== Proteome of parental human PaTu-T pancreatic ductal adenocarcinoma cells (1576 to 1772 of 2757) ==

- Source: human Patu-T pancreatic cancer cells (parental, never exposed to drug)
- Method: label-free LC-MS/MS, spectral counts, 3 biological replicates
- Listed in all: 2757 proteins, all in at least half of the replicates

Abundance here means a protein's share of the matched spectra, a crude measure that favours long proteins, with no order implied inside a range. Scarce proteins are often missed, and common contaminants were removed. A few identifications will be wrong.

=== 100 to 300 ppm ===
AATF (Protein AATF); ACAP2 (Arf-GAP with coiled-coil, ANK repeat and PH domain-containing protein 2); ACTR1B (Beta-centractin); AKR1B1 (Aldo-keto reductase family 1 member B1); AP1B1 (AP-1 complex subunit beta-1); APMAP (Adipocyte plasma membrane-associated protein); ARFGAP1 (ADP-ribosylation factor GTPase-activating protein 1); ARL8B (ADP-ribosylation factor-like protein 8B).
ATP6V1H (V-type proton ATPase subunit H); BAG2 (BAG family molecular chaperone regulator 2); BAZ1A (Bromodomain adjacent to zinc finger domain protein 1A); BOD1L1 (Biorientation of chromosomes in cell division protein 1-like 1); BROX (BRO1 domain-containing protein BROX); BTF3L4 (Transcription factor BTF3 homolog 4); BYSL (Bystin); CA2 (Carbonic anhydrase 2).
CALM1/CALM2/CALM3 (Calmodulin-1); CAMK2G (Calcium/calmodulin-dependent protein kinase type II subunit gamma); CARM1 (Histone-arginine methyltransferase CARM1); CBL (E3 ubiquitin-protein ligase CBL); CCDC6 (Coiled-coil domain-containing protein 6); CD59 (CD59 glycoprotein); CDC123 (Translation initiation factor eIF2 assembly protein); CENPV (Centromere protein V).
CFAP20 (Cilia- and flagella-associated protein 20); CHCHD3 (MICOS complex subunit MIC19); CHERP (Calcium homeostasis endoplasmic reticulum protein); CHMP4B (Charged multivesicular body protein 4b); CIAO1 (Probable cytosolic iron-sulfur protein assembly protein CIAO1); CISD2 (CDGSH iron-sulfur domain-containing protein 2); CKS1B (Cyclin-dependent kinases regulatory subunit 1); COLGALT1 (Procollagen galactosyltransferase 1).
COX4I1 (Cytochrome c oxidase subunit 4 isoform 1, mitochondrial); CSK (Tyrosine-protein kinase CSK); CTNNBL1 (Beta-catenin-like protein 1); CTR9 (RNA polymerase-associated protein CTR9 homolog); CUSTOS (Protein CUSTOS); CYP24A1 (1,25-dihydroxyvitamin D(3) 24-hydroxylase, mitochondrial); DCP1A (mRNA-decapping enzyme 1A); DCUN1D1 (DCN1-like protein 1).
DDX24 (ATP-dependent RNA helicase DDX24); DHX36 (ATP-dependent DNA/RNA helicase DHX36); DIP2B (Disco-interacting protein 2 homolog B); DNAJC2 (DnaJ homolog subfamily C member 2); DNPEP (Aspartyl aminopeptidase); DPF2 (Zinc finger protein ubi-d4); DSTN (Destrin); ECE1 (Endothelin-converting enzyme 1).
EEF1E1 (Eukaryotic translation elongation factor 1 epsilon-1); EIF2B3 (Translation initiation factor eIF2B subunit gamma); EIF3K (Eukaryotic translation initiation factor 3 subunit K); ELMO2 (Engulfment and cell motility protein 2); ELP3 (Elongator complex protein 3); ENOPH1 (Enolase-phosphatase E1); EPS15L1 (Epidermal growth factor receptor substrate 15-like 1); ERAP1 (Endoplasmic reticulum aminopeptidase 1).
ERCC6L (DNA excision repair protein ERCC-6-like); ERH (Enhancer of rudimentary homolog); EXOC3 (Exocyst complex component 3); EXOSC8 (Exosome complex component RRP43); FANCI (Fanconi anemia group I protein); FKBP15 (FK506-binding protein 15); FOSL1 (Fos-related antigen 1); GAPVD1 (GTPase-activating protein and VPS9 domain-containing protein 1).
GAR1 (H/ACA ribonucleoprotein complex subunit 1); GBE1 (1,4-alpha-glucan-branching enzyme); GCSH (Glycine cleavage system H protein, mitochondrial); GEMIN4 (Gem-associated protein 4); GFM1 (Elongation factor G, mitochondrial); GINS3 (DNA replication complex GINS protein PSF3); GMFB (Glia maturation factor beta); GNAS (Guanine nucleotide-binding protein G(s) subunit alpha isoforms short).
GNS (N-acetylglucosamine-6-sulfatase); GPKOW (G-patch domain and KOW motifs-containing protein); GTF3C4 (General transcription factor 3C polypeptide 4); H1-0 (Histone H1.0); HECTD1 (E3 ubiquitin-protein ligase HECTD1); HYPK (Huntingtin-interacting protein K); IDH3A (Isocitrate dehydrogenase [NAD] subunit alpha, mitochondrial); INTS3 (Integrator complex subunit 3).
KCMF1 (E3 ubiquitin-protein ligase KCMF1); KDM3B (Lysine-specific demethylase 3B); KLC2 (Kinesin light chain 2); KLF16 (Krueppel-like factor 16); KNSTRN (Small kinetochore-associated protein); L3HYPDH (Trans-3-hydroxy-L-proline dehydratase); LIMD1 (LIM domain-containing protein 1); LSM14A (Protein LSM14 homolog A).
M6PR (Cation-dependent mannose-6-phosphate receptor); MAGOH (Protein mago nashi homolog); MAK16 (Protein MAK16 homolog); MBOAT7 (Membrane-bound acylglycerophosphatidylinositol O-acyltransferase MBOAT7); METAP1 (Methionine aminopeptidase 1); MGST3 (Glutathione S-transferase 3, mitochondrial); MIX23 (Protein MIX23); MOV10 (Helicase MOV-10).
MPST (3-mercaptopyruvate sulfurtransferase); MRPL37 (Large ribosomal subunit protein mL37); MRPL49 (Large ribosomal subunit protein mL49); MRPS31 (Small ribosomal subunit protein mS31); MRPS7 (Small ribosomal subunit protein uS7m); MRTO4 (mRNA turnover protein 4 homolog); MVD (Diphosphomevalonate decarboxylase); NDUFV1 (NADH dehydrogenase [ubiquinone] flavoprotein 1, mitochondrial).
NDUFV2 (NADH dehydrogenase [ubiquinone] flavoprotein 2, mitochondrial); NFXL1 (NF-X1-type zinc finger protein NFXL1); NHLRC2 (NHL repeat-containing protein 2); NIF3L1 (NIF3-like protein 1); NIPSNAP1 (Protein NipSnap homolog 1); NOB1 (RNA-binding protein NOB1); NOL10 (Nucleolar protein 10); NUP160 (Nuclear pore complex protein Nup160).
NUP188 (Nucleoporin NUP188); NUP214 (Nuclear pore complex protein Nup214); OCIAD1 (OCIA domain-containing protein 1); OSBPL8 (Oxysterol-binding protein-related protein 8); OXSR1 (Serine/threonine-protein kinase OSR1); PAFAH1B3 (Platelet-activating factor acetylhydrolase IB subunit alpha1); PAK4 (Serine/threonine-protein kinase PAK 4); PAPSS1 (Bifunctional 3'-phosphoadenosine 5'-phosphosulfate synthase 1).
PDCD4 (Programmed cell death protein 4); PDHX (Pyruvate dehydrogenase protein X component, mitochondrial); PEA15 (Astrocytic phosphoprotein PEA-15); PFDN5 (Prefoldin subunit 5); PFN2 (Profilin-2); PIH1D1 (PIH1 domain-containing protein 1); PKN1 (Serine/threonine-protein kinase N1); PLPBP (Pyridoxal phosphate homeostasis protein).
PM20D2 (Xaa-Arg dipeptidase); POP1 (Ribonucleases P/MRP protein subunit POP1); PPAT (Amidophosphoribosyltransferase); PPIL3 (Peptidyl-prolyl cis-trans isomerase-like 3); PPP1R13L (RelA-associated inhibitor); PPP1R2 (Protein phosphatase inhibitor 2); PPP4R1 (Serine/threonine-protein phosphatase 4 regulatory subunit 1); PPWD1 (Peptidylprolyl isomerase domain and WD repeat-containing protein 1).
PRPF31 (U4/U6 small nuclear ribonucleoprotein Prp31); PRPSAP1 (Phosphoribosyl pyrophosphate synthase-associated protein 1); PSMB8 (Proteasome subunit beta type-8); PSMD5 (26S proteasome non-ATPase regulatory subunit 5); PTK2 (Focal adhesion kinase 1); PTPA (Serine/threonine-protein phosphatase 2A activator); RAB18 (Ras-related protein Rab-18); RAD23A (UV excision repair protein RAD23 homolog A).
RAVER1 (Ribonucleoprotein PTB-binding 1); RBM27 (RNA-binding protein 27); RIN1 (Ras and Rab interactor 1); RIPOR1 (Rho family-interacting cell polarization regulator 1); RRP1 (Ribosomal RNA processing protein 1 homolog A); RRP7A (Ribosomal RNA-processing protein 7 homolog A); RTN3 (Reticulon-3); SCAMP1 (Secretory carrier-associated membrane protein 1).
SDHB (Succinate dehydrogenase [ubiquinone] iron-sulfur subunit, mitochondrial); SEC16A (Protein transport protein Sec16A); SERPINB1 (Leukocyte elastase inhibitor); SLC25A12 (Electrogenic aspartate/glutamate antiporter SLC25A12, mitochondrial); SMARCD1 (SWI/SNF-related matrix-associated actin-dependent regulator of chromatin subfamily D member 1); SNRPB (Small nuclear ribonucleoprotein-associated proteins B and B'); SOD2 (Superoxide dismutase [Mn], mitochondrial); SRP19 (Signal recognition particle 19 kDa protein).
SRRM1 (Serine/arginine repetitive matrix protein 1); SRSF11 (Serine/arginine-rich splicing factor 11); SSR4 (Translocon-associated protein subunit delta); STK24 (Serine/threonine-protein kinase 24); STRN3 (Striatin-3); SURF6 (Surfeit locus protein 6); TBRG4 (FAST kinase domain-containing protein 4); TEX10 (Testis-expressed protein 10).
TIAL1 (Nucleolysin TIAR); TIPRL (TIP41-like protein); TM9SF2 (Transmembrane 9 superfamily member 2); TMEM43 (Transmembrane protein 43); TOLLIP (Toll-interacting protein); TOM1L1 (TOM1-like protein 1); TOR1AIP1 (Torsin-1A-interacting protein 1); TOR1AIP2 (Torsin-1A-interacting protein 2).
TRA2A (Transformer-2 protein homolog alpha); TRMT112 (Multifunctional methyltransferase subunit TRM112-like protein); TRMT61A (tRNA (adenine(58)-N(1))-methyltransferase catalytic subunit TRMT61A); TSNAX (Translin-associated protein X); TTC27 (Tetratricopeptide repeat protein 27); TXNDC9 (Thioredoxin domain-containing protein 9); UBE2T (Ubiquitin-conjugating enzyme E2 T); UBLCP1 (Ubiquitin-like domain-containing CTD phosphatase 1).
UFD1 (Ubiquitin recognition factor in ER-associated degradation protein 1); UQCRH (Cytochrome b-c1 complex subunit 6, mitochondrial); UROD (Uroporphyrinogen decarboxylase); USP47 (Ubiquitin carboxyl-terminal hydrolase 47); USP48 (Ubiquitin carboxyl-terminal hydrolase 48); UTP15 (U3 small nucleolar RNA-associated protein 15 homolog); VAPB (Vesicle-associated membrane protein-associated protein B/C); WASHC4 (WASH complex subunit 4).
WDHD1 (WD repeat and HMG-box DNA-binding protein 1); YY1 (Transcriptional repressor protein YY1); ZC3H18 (Zinc finger CCCH domain-containing protein 18); ZNF330 (Zinc finger protein 330); ZNF638 (Zinc finger protein 638).